== Francisella tularensis aroK Shikimate kinase ==

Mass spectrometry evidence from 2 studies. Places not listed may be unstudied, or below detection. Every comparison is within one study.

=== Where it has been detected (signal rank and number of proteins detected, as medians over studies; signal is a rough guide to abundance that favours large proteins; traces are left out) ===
• cultured cells  rank 190 of 1300 (1 study)

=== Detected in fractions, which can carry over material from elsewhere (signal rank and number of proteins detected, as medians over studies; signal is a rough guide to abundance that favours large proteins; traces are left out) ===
• cultured cells, membranes  rank 240 of 1100 (1 study)

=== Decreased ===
• membrane-enriched fraction of Francisella tularensis subsp. novicida U112 cultures | lpxD1 null mutant vs wild type, both at 21 °C | 1.5× (n=3)